FLJ22555, Uncharacterized protein, Homo sapiens

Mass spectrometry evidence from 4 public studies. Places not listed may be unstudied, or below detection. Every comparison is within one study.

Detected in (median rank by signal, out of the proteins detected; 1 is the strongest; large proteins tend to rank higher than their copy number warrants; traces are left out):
T24 cells: rank 2200 of 5700 (1 study)
AML cells: rank 2500 of 5700 (1 study)
blood platelets: rank 2400 of 4100 (1 study)
coronary artery smooth muscle cells: rank 2700 of 4000 (1 study)